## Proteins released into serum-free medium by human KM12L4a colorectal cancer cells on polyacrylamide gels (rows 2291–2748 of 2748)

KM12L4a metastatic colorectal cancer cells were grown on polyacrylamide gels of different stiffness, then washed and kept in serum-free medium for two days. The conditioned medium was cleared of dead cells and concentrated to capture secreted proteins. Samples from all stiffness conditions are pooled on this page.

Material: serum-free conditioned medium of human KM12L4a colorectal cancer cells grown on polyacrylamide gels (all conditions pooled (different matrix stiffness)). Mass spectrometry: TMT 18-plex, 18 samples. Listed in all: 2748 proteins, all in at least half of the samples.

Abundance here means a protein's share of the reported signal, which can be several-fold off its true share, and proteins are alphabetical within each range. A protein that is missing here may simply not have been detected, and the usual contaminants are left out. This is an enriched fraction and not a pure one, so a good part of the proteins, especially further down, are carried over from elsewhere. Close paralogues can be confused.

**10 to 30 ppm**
symbol	protein name
ABHD11	sn-1-specific diacylglycerol lipase ABHD11
ACAP2	Arf-GAP with coiled-coil, ANK repeat and PH domain-containing protein 2
ADNP	Activity-dependent neuroprotector homeobox protein
AGFG1	Arf-GAP domain and FG repeat-containing protein 1
AHR	Aryl hydrocarbon receptor
ANKMY2	Ankyrin repeat and MYND domain-containing protein 2
AP2S1	AP-2 complex subunit sigma
ARF4	ADP-ribosylation factor 4
ARHGEF16	Rho guanine nucleotide exchange factor 16
ARIH2	E3 ubiquitin-protein ligase ARIH2
ATG3	Ubiquitin-like-conjugating enzyme ATG3
ATG5	Autophagy protein 5
BIRC6	Dual E2 ubiquitin-conjugating enzyme/E3 ubiquitin-protein ligase BIRC6
CAPZA2	F-actin-capping protein subunit alpha-2
CDC20	Cell division cycle protein 20 homolog
CDCP1	CUB domain-containing protein 1
CDK2	Cyclin-dependent kinase 2
CDK5	Cyclin-dependent kinase 5
CHLSN	Protein cholesin
CHMP2A	Charged multivesicular body protein 2a
CHSY1	Chondroitin sulfate synthase 1
CLEC11A	C-type lectin domain family 11 member A
CNN3	Calponin-3
COA7	Cytochrome c oxidase assembly factor 7
COG1	Conserved oligomeric Golgi complex subunit 1
CRYL1	Lambda-crystallin homolog
DDX50	ATP-dependent RNA helicase DDX50
DHX16	Pre-mRNA-splicing factor ATP-dependent RNA helicase DHX16
DNASE1	Deoxyribonuclease-1
DPM1	Dolichol-phosphate mannosyltransferase subunit 1
DUSP12	Dual specificity protein phosphatase 12
EIF4H	Eukaryotic translation initiation factor 4H
EPHB3/EPHB1	Ephrin type-B receptor 3
ERAP2	Endoplasmic reticulum aminopeptidase 2
EXOSC4	Exosome complex component RRP41
FARP1	FERM, ARHGEF and pleckstrin domain-containing protein 1
GALNT3	Polypeptide N-acetylgalactosaminyltransferase 3
GINS2	DNA replication complex GINS protein PSF2
GIT1	ARF GTPase-activating protein GIT1
GMPPA	Mannose-1-phosphate guanylyltransferase regulatory subunit alpha
GNB2/GNB4	Guanine nucleotide-binding protein G(I)/G(S)/G(T) subunit beta-2
GPA33	Cell surface A33 antigen
GPD1L	Glycerol-3-phosphate dehydrogenase 1-like protein
GTF3C1	General transcription factor 3C polypeptide 1
HEATR1	HEAT repeat-containing protein 1
HS6ST1	Heparan-sulfate 6-O-sulfotransferase 1
IFRD2	Interferon-related developmental regulator 2
INTS9	Integrator complex subunit 9
IRGQ	Immunity-related GTPase family Q protein
KIF13B/KIF13A	Kinesin-like protein KIF13B
KNTC1	Kinetochore-associated protein 1
LEMD3	Inner nuclear membrane protein Man1
LRRC40	Leucine-rich repeat-containing protein 40
LSG1	Large subunit GTPase 1 homolog
LSS	Lanosterol synthase
LTV1	Protein LTV1 homolog
MAD2L1	Mitotic spindle assembly checkpoint protein MAD2A
MAP2K4	Dual specificity mitogen-activated protein kinase kinase 4
MAPK14	Mitogen-activated protein kinase 14
MCU	Calcium uniporter protein, mitochondrial
MOSPD2	Motile sperm domain-containing protein 2
MRPL39	Large ribosomal subunit protein mL39
MT-CO2	Cytochrome c oxidase subunit 2
NAGPA	N-acetylglucosamine-1-phosphodiester alpha-N-acetylglucosaminidase
NCK1	SH2/SH3 adapter protein NCK1
NEK9	Serine/threonine-protein kinase Nek9
NF2	Merlin
NOC4L	Nucleolar complex protein 4 homolog
NSUN5/NSUN5P2	28S rRNA (cytosine-C(5))-methyltransferase
NT5C	5'(3')-deoxyribonucleotidase, cytosolic type
NUDT19	Acyl-coenzyme A diphosphatase NUDT19
NUMB	Protein numb homolog
NUP43	Nucleoporin Nup43
NUP98	Nuclear pore complex protein Nup98-Nup96
OCIAD2	OCIA domain-containing protein 2
P4HA1	Prolyl 4-hydroxylase subunit alpha-1
PDLIM1	PDZ and LIM domain protein 1
PDS5B	Sister chromatid cohesion protein PDS5 homolog B
PFDN6	Prefoldin subunit 6
PHC2	Polyhomeotic-like protein 2
PHKB	Phosphorylase b kinase regulatory subunit beta
PIK3C3	Phosphatidylinositol 3-kinase catalytic subunit type 3
PLA2G4A	Cytosolic phospholipase A2
PLAUR	Urokinase plasminogen activator surface receptor
PMPCB	Mitochondrial-processing peptidase subunit beta
PPCS	Phosphopantothenate--cysteine ligase
PPFIA1/PPFIA2	Liprin-alpha-1
PPIF	Peptidyl-prolyl cis-trans isomerase F, mitochondrial
PPP4C	Serine/threonine-protein phosphatase 4 catalytic subunit
PRIM1	DNA primase small subunit
PRKAR1A	cAMP-dependent protein kinase type I-alpha regulatory subunit
PRSS23	Serine protease 23
PTCD3	Small ribosomal subunit protein mS39
PTPN1	Tyrosine-protein phosphatase non-receptor type 1
PTPN2	Tyrosine-protein phosphatase non-receptor type 2
PTPN23	Tyrosine-protein phosphatase non-receptor type 23
RANBP3	Ran-binding protein 3
RAP2B/RAP2C/RAP2A	Ras-related protein Rap-2b
RB1	Retinoblastoma-associated protein
RFC3	Replication factor C subunit 3
RFC4	Replication factor C subunit 4
RHEB	GTP-binding protein Rheb
RRM2	Ribonucleoside-diphosphate reductase subunit M2
RSRC2	Arginine/serine-rich coiled-coil protein 2
SEC61B	Protein transport protein Sec61 subunit beta
SEC62	Translocation protein SEC62
SMCHD1	Structural maintenance of chromosomes flexible hinge domain-containing protein 1
SMPD1	Sphingomyelin phosphodiesterase
SMU1	WD40 repeat-containing protein SMU1
SNAP23	Synaptosomal-associated protein 23
SPARC	SPARC
SPIN1/SPIN3	Spindlin-1
SPTLC1	Serine palmitoyltransferase 1
STOML2	Stomatin-like protein 2, mitochondrial
STX7	Syntaxin-7
SYNE2	Nesprin-2
TBL3	Transducin beta-like protein 3
TFCP2	Alpha-globin transcription factor CP2
TFIP11	Tuftelin-interacting protein 11
THOC1	THO complex subunit 1
TKFC	Triokinase/FMN cyclase
TNFSF9	Tumor necrosis factor ligand superfamily member 9
TP53RK	EKC/KEOPS complex subunit TP53RK
TXNRD2	Thioredoxin reductase 2, mitochondrial
UBE2J1	Ubiquitin-conjugating enzyme E2 J1
UBE3C	Ubiquitin-protein ligase E3C
UBE4A	Ubiquitin conjugation factor E4 A
UBE4B	Ubiquitin conjugation factor E4 B
UBR7	Putative E3 ubiquitin-protein ligase UBR7
UQCRFS1/UQCRFS1P1	Cytochrome b-c1 complex subunit Rieske, mitochondrial
USP19	Ubiquitin carboxyl-terminal hydrolase 19
VAV2	Guanine nucleotide exchange factor VAV2
VNN1	Pantetheinase
VPS33B	Vacuolar protein sorting-associated protein 33B
WDR44	WD repeat-containing protein 44
WDR82	WD repeat-containing protein 82
ZCCHC8	Zinc finger CCHC domain-containing protein 8
ZPR1	Zinc finger protein ZPR1

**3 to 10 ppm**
gene name	protein name
ACADVL	Very long-chain specific acyl-CoA dehydrogenase, mitochondrial
ACBD5	Acyl-CoA-binding domain-containing protein 5
ACSL1	Long-chain-fatty-acid--CoA ligase 1
ACYP1	Acylphosphatase-1
ADD3	Gamma-adducin
ADI1	Acireductone dioxygenase
AFG3L2	Mitochondrial inner membrane m-AAA protease component AFG3L2
AGA	N(4)-(beta-N-acetylglucosaminyl)-L-asparaginase
AGPS	Alkyldihydroxyacetonephosphate synthase, peroxisomal
ANKHD1/ANKRD17	Ankyrin repeat and KH domain-containing protein 1
AP1G2	AP-1 complex subunit gamma-like 2
AQR	RNA helicase aquarius
ARL1	ADP-ribosylation factor-like protein 1
ARL6IP4	ADP-ribosylation factor-like protein 6-interacting protein 4
ARMC1	Armadillo repeat-containing protein 1
ATG7	Ubiquitin-like modifier-activating enzyme ATG7
ATP6V0A1	V-type proton ATPase 116 kDa subunit a 1
ATXN10	Ataxin-10
ATXN3	Ataxin-3
B4GALT3	Beta-1,4-galactosyltransferase 3
BAG3	BAG family molecular chaperone regulator 3
BAG6	Large proline-rich protein BAG6
BCKDHA	2-oxoisovalerate dehydrogenase subunit alpha, mitochondrial
BID	BH3-interacting domain death agonist
BLVRA	Biliverdin reductase A
C2CD5	C2 domain-containing protein 5
CACHD1	VWFA and cache domain-containing protein 1
CACNA2D1	Voltage-dependent calcium channel subunit alpha-2/delta-1
CACTIN	Splicing factor Cactin
CAP2	Adenylyl cyclase-associated protein 2
CASP7	Caspase-7
CC2D1A	Coiled-coil and C2 domain-containing protein 1A
CCN3	CCN family member 3
CDH13	Cadherin-13
CDH6	Cadherin-6
CFL2	Cofilin-2
CHEK1	Serine/threonine-protein kinase Chk1
CHEK2	Serine/threonine-protein kinase Chk2
CHPF	Chondroitin sulfate synthase 2
CISD1	CDGSH iron-sulfur domain-containing protein 1
CLPB	Mitochondrial disaggregase
CNTN1	Contactin-1
COG3	Conserved oligomeric Golgi complex subunit 3
COG7	Conserved oligomeric Golgi complex subunit 7
COL2A1	Collagen alpha-1(II) chain
CORO7	Coronin-7
CPT1A	Carnitine O-palmitoyltransferase 1, liver isoform
CRACR2A	EF-hand calcium-binding domain-containing protein 4B
CRKL	Crk-like protein
CRNKL1	Crooked neck-like protein 1
CRTAC1	Cartilage acidic protein 1
CWC15	Spliceosome-associated protein CWC15 homolog
CWC22	Pre-mRNA-splicing factor CWC22 homolog
CYP2S1	Cytochrome P450 2S1
DARS2	Aspartate--tRNA ligase, mitochondrial
DCBLD2	Discoidin, CUB and LCCL domain-containing protein 2
DDX52	Probable ATP-dependent RNA helicase DDX52
DDX55	ATP-dependent RNA helicase DDX55
DENND4C	DENN domain-containing protein 4C
DHX30	ATP-dependent RNA helicase DHX30
DHX38	Pre-mRNA-splicing factor ATP-dependent RNA helicase PRP16
DHX8	ATP-dependent RNA helicase DHX8
DLGAP4	Disks large-associated protein 4
DNAAF5	Dynein axonemal assembly factor 5
DNAJC11	DnaJ homolog subfamily C member 11
DNAJC13	DnaJ homolog subfamily C member 13
DNTTIP2	Deoxynucleotidyltransferase terminal-interacting protein 2
DUS3L	tRNA-dihydrouridine(47) synthase [NAD(P)(+)]-like
ECE1	Endothelin-converting enzyme 1
EFL1	Elongation factor-like GTPase 1
EGLN1/EGLN3	Egl nine homolog 1
EIF1AD	Probable RNA-binding protein EIF1AD
EIF2B5	Translation initiation factor eIF2B subunit epsilon
EPHA1	Ephrin type-A receptor 1
EPHX2	Bifunctional epoxide hydrolase 2
ERBB3	Receptor tyrosine-protein kinase erbB-3
ERBIN	Erbin
EXOC4	Exocyst complex component 4
EXOC5	Exocyst complex component 5
EXOC7	Exocyst complex component 7
EXOC8	Exocyst complex component 8
EXOSC7	Exosome complex component RRP42
FAF2	FAS-associated factor 2
FCSK	L-fucose kinase
FGFR2	Fibroblast growth factor receptor 2
FLT1	Vascular endothelial growth factor receptor 1
FRK	Tyrosine-protein kinase FRK
FTH1	Ferritin heavy chain
GASK1B	Golgi-associated kinase 1B
GBF1	Golgi-specific brefeldin A-resistance guanine nucleotide exchange factor 1
GLRX5	Glutaredoxin-related protein 5, mitochondrial
GNE	Bifunctional UDP-N-acetylglucosamine 2-epimerase/N-acetylmannosamine kinase
GOLGA2	Golgin subfamily A member 2
GORASP2	Golgi reassembly-stacking protein 2
GPX3	Glutathione peroxidase 3
GRSF1	G-rich sequence factor 1
GULP1	PTB domain-containing engulfment adapter protein 1
H2AZ2/H2AZ1	Histone H2A.V
HAT1	Histone acetyltransferase type B catalytic subunit
HELLS	Lymphoid-specific helicase
HINT2	Adenosine 5'-monophosphoramidase HINT2
HSDL2	Hydroxysteroid dehydrogenase-like protein 2
IGBP1	Immunoglobulin-binding protein 1
IGFBP6	Insulin-like growth factor-binding protein 6
IL18	Interleukin-18
ILVBL	2-hydroxyacyl-CoA lyase 2
IPO8	Importin-8
ITGA2	Integrin alpha-2
ITGAV	Integrin alpha-V
IVD	Isovaleryl-CoA dehydrogenase, mitochondrial
KATNA1	Katanin p60 ATPase-containing subunit A1
KDM1A	Lysine-specific histone demethylase 1A
KDM3B	Lysine-specific demethylase 3B
KIF3A	Kinesin-like protein KIF3A
KIN	DNA/RNA-binding protein KIN17
KLC1	Kinesin light chain 1
LRCH1	Leucine-rich repeat and calponin homology domain-containing protein 1
LRIG3	Leucine-rich repeats and immunoglobulin-like domains protein 3
LRRC57	Leucine-rich repeat-containing protein 57
LTBR	Tumor necrosis factor receptor superfamily member 3
LUZP1	Leucine zipper protein 1
LZTFL1	Leucine zipper transcription factor-like protein 1
MAP7	Ensconsin
MCCC1	Methylcrotonoyl-CoA carboxylase subunit alpha, mitochondrial
MECP2	Methyl-CpG-binding protein 2
MEMO1	Protein MEMO1
MINDY3	Ubiquitin carboxyl-terminal hydrolase MINDY-3
MMP2	72 kDa type IV collagenase
MORC2	ATPase MORC2
MORF4L2	Mortality factor 4-like protein 2
MRPL12	Large ribosomal subunit protein bL12m
MRPL15	Large ribosomal subunit protein uL15m
MRPL44	Large ribosomal subunit protein mL44
MRPS17	Small ribosomal subunit protein uS17m
MRPS2	Small ribosomal subunit protein uS2m
MTMR2	Phosphatidylinositol-3,5-bisphosphate 3-phosphatase MTMR2
NADSYN1	Glutamine-dependent NAD(+) synthetase
NDUFA10	NADH dehydrogenase [ubiquinone] 1 alpha subcomplex subunit 10, mitochondrial
NDUFS2	NADH dehydrogenase [ubiquinone] iron-sulfur protein 2, mitochondrial
NECAP1	Adaptin ear-binding coat-associated protein 1
NEO1	Neogenin
NHLRC3	NHL repeat-containing protein 3
NOTCH2	Neurogenic locus notch homolog protein 2
NSDHL	Sterol-4-alpha-carboxylate 3-dehydrogenase, decarboxylating
NT5C3A	Cytosolic 5'-nucleotidase 3A
NUDT16L1	Tudor-interacting repair regulator protein
NUSAP1	Nucleolar and spindle-associated protein 1
PALD1	Paladin
PALLD	Palladin
PAPOLA	Poly(A) polymerase alpha
PBRM1	Protein polybromo-1
PCID2	PCI domain-containing protein 2
PCLO	Protein piccolo
PDCL3	Phosducin-like protein 3
PELP1	Proline-, glutamic acid- and leucine-rich protein 1
PHACTR4	Phosphatase and actin regulator 4
PHF14	PHD finger protein 14
PHF3	PHD finger protein 3
PIP4K2B/PIP4K2A	Phosphatidylinositol 5-phosphate 4-kinase type-2 beta
POLA1	DNA polymerase alpha catalytic subunit
POLD3	DNA polymerase delta subunit 3
POLDIP2	Polymerase delta-interacting protein 2
POLE3	DNA polymerase epsilon subunit 3
POLR3F	DNA-directed RNA polymerase III subunit RPC6
PPIH	Peptidyl-prolyl cis-trans isomerase H
PPM1A	Protein phosphatase 1A
PPM1B	Protein phosphatase 1B
PPP1R10	Serine/threonine-protein phosphatase 1 regulatory subunit 10
PPP1R14B	Protein phosphatase 1 regulatory subunit 14B
PPP1R2/PPP1R2B	Protein phosphatase inhibitor 2
PRDX5	Peroxiredoxin-5, mitochondrial
PRKRA	Interferon-inducible double-stranded RNA-dependent protein kinase activator A
PRSS12	Neurotrypsin
PSMD10	26S proteasome non-ATPase regulatory subunit 10
PTER	N-acetyltaurine hydrolase
QRICH1	Transcriptional regulator QRICH1
RAB25	Ras-related protein Rab-25
RAD50	DNA repair protein RAD50
RASA1	Ras GTPase-activating protein 1
RBBP5	Retinoblastoma-binding protein 5
RBM10	RNA-binding protein 10
RBM15	RNA-binding protein 15
RCOR1	REST corepressor 1
RDH13	Retinol dehydrogenase 13
REEP5	Receptor expression-enhancing protein 5
RELA	Transcription factor p65
REPIN1	DNA-binding protein REPIN1
RFC1	Replication factor C subunit 1
RNF213	E3 ubiquitin-protein ligase RNF213
RP2	Protein XRP2
RUFY1	RUN and FYVE domain-containing protein 1
RXYLT1	Ribitol-5-phosphate xylosyltransferase 1
S100A14	Protein S100-A14
SCYL2	SCY1-like protein 2
SDCBP2	Syntenin-2
SEC16A	Protein transport protein Sec16A
SETD7	Histone-lysine N-methyltransferase SETD7
SFSWAP	Splicing factor, suppressor of white-apricot homolog
SH3GLB1	Endophilin-B1
SIN3A	Paired amphipathic helix protein Sin3a
SLC25A1	Tricarboxylate transport protein, mitochondrial
SMARCD1	SWI/SNF-related matrix-associated actin-dependent regulator of chromatin subfamily D member 1
SNRPG/SNRPGP15	Small nuclear ribonucleoprotein G
SNTB2/SNTA1	Beta-2-syntrophin
SPAG1	Sperm-associated antigen 1
SPAST	Spastin
SPRYD4	SPRY domain-containing protein 4
STAG2	Cohesin subunit SA-2
STAM	Signal transducing adapter molecule 1
STAT1	Signal transducer and activator of transcription 1-alpha/beta
STIM1	Stromal interaction molecule 1
STRN3	Striatin-3
SUMF2	Inactive C-alpha-formylglycine-generating enzyme 2
SYNJ2	Synaptojanin-2
TAOK1	Serine/threonine-protein kinase TAO1
TARDBP	TAR DNA-binding protein 43
TBC1D22A	TBC1 domain family member 22A
TBCE	Tubulin-specific chaperone E
TBL2	Transducin beta-like protein 2
TESC	Calcineurin B homologous protein 3
THG1L	Probable tRNA(His) guanylyltransferase
TM9SF3	Transmembrane 9 superfamily member 3
TMF1	TATA element modulatory factor
TNPO2	Transportin-2
TPMT	Thiopurine S-methyltransferase
TRIM32	E3 ubiquitin-protein ligase TRIM32
TRIP11	Thyroid receptor-interacting protein 11
TRMT1	tRNA (guanine(26)-N(2))-dimethyltransferase
TRNT1	CCA tRNA nucleotidyltransferase 1, mitochondrial
TSR1	Pre-rRNA-processing protein TSR1 homolog
TTC19	Tetratricopeptide repeat protein 19, mitochondrial
UBE2S	Ubiquitin-conjugating enzyme E2 S
UBR1	E3 ubiquitin-protein ligase UBR1
UCHL5	Ubiquitin carboxyl-terminal hydrolase isozyme L5
ULBP3	UL16-binding protein 3
USP24	Ubiquitin carboxyl-terminal hydrolase 24
UTP25	U3 small nucleolar RNA-associated protein 25 homolog
VAMP8	Vesicle-associated membrane protein 8
WDR89	WD repeat-containing protein 89
WNK1	Serine/threonine-protein kinase WNK1
XAB2	Pre-mRNA-splicing factor SYF1
YME1L1	ATP-dependent zinc metalloprotease YME1L1
ZC3H11A/ZC3H11B	Zinc finger CCCH domain-containing protein 11A
ZC3H14	Zinc finger CCCH domain-containing protein 14

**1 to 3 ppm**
gene	protein
ADA	Adenosine deaminase
AKT2/AKT3/AKT1	RAC-beta serine/threonine-protein kinase
ARL3	ADP-ribosylation factor-like protein 3
ART3	Ecto-ADP-ribosyltransferase 3
ATG4B	Cysteine protease ATG4B
ATL2	Atlastin-2
C1GALT1	Glycoprotein-N-acetylgalactosamine 3-beta-galactosyltransferase 1
C1RL	Complement C1r subcomponent-like protein
CCDC88A	Girdin
CMTR1	Cap-specific mRNA (nucleoside-2'-O-)-methyltransferase 1
CNOT9	CCR4-NOT transcription complex subunit 9
CPT2	Carnitine O-palmitoyltransferase 2, mitochondrial
DSG3	Desmoglein-3
EED	Polycomb protein EED
EPS15L1	Epidermal growth factor receptor substrate 15-like 1
ERC1	ELKS/Rab6-interacting/CAST family member 1
ESRP1	Epithelial splicing regulatory protein 1
FAM98B	Protein FAM98B
FOCAD	Focadhesin
GALK1	Galactokinase
GP2	Pancreatic secretory granule membrane major glycoprotein GP2
GRIPAP1	GRIP1-associated protein 1
HIRIP3	HIRA-interacting protein 3
HNRNPH2	Heterogeneous nuclear ribonucleoprotein H2
HPDL	4-hydroxyphenylpyruvate dioxygenase-like protein
IGF2BP3	Insulin-like growth factor 2 mRNA-binding protein 3
IGFALS	Insulin-like growth factor-binding protein complex acid labile subunit
IGSF3	Immunoglobulin superfamily member 3
MAP2K3	Dual specificity mitogen-activated protein kinase kinase 3
MAPT	Microtubule-associated protein tau
METTL3	N(6)-adenosine-methyltransferase catalytic subunit METTL3
MRC2	C-type mannose receptor 2
MRPS35	Small ribosomal subunit protein mS35
MTX2	Metaxin-2
NAPRT	Nicotinate phosphoribosyltransferase
NIPSNAP3A/NIPSNAP3B	Protein NipSnap homolog 3A
NOL7	U3 small nucleolar RNA-associated protein NOL7
NUP205	Nuclear pore complex protein Nup205
OSBPL9	Oxysterol-binding protein-related protein 9
PALS1	Protein PALS1
PARD6B/PARD6G	Partitioning defective 6 homolog beta
POLR1E	DNA-directed RNA polymerase I subunit RPA49
POMGNT1	Protein O-linked-mannose beta-1,2-N-acetylglucosaminyltransferase 1
PPIE	Peptidyl-prolyl cis-trans isomerase E
PTPRJ	Receptor-type tyrosine-protein phosphatase eta
QNG1	Queuosine 5'-phosphate N-glycosylase/hydrolase
RABEP1	Rab GTPase-binding effector protein 1
RABGAP1L	Rab GTPase-activating protein 1-like
RHOT2	Mitochondrial Rho GTPase 2
RTN4RL2	Reticulon-4 receptor-like 2
SAAL1	Protein SAAL1
SCIN	Scinderin
SELENBP1	Methanethiol oxidase
SLC4A2	Anion exchange protein 2
SPP1	Osteopontin
SRBD1	S1 RNA-binding domain-containing protein 1
SSU72	RNA polymerase II subunit A C-terminal domain phosphatase SSU72
TRMT11	tRNA (guanine(10)-N(2))-methyltransferase TRMT11
TRRAP	Transformation/transcription domain-associated protein
TUBGCP2	Gamma-tubulin complex component 2
TUBGCP3	Gamma-tubulin complex component 3
UGT8	2-hydroxyacylsphingosine 1-beta-galactosyltransferase
URB2	Unhealthy ribosome biogenesis protein 2 homolog
WDR36	WD repeat-containing protein 36
WFS1	Wolframin
WRAP53	Telomerase Cajal body protein 1
ZNF326	DBIRD complex subunit ZNF326

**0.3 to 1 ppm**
gene name	protein
ARHGAP35	Rho GTPase-activating protein 35
COPG2	Coatomer subunit gamma-2
EFEMP2	EGF-containing fibulin-like extracellular matrix protein 2
FLOT1	Flotillin-1
GAPVD1	GTPase-activating protein and VPS9 domain-containing protein 1
MGAT4B	Alpha-1,3-mannosyl-glycoprotein 4-beta-N-acetylglucosaminyltransferase B
NUP188	Nucleoporin NUP188
OSBPL11	Oxysterol-binding protein-related protein 11
ZNF598	E3 ubiquitin-protein ligase ZNF598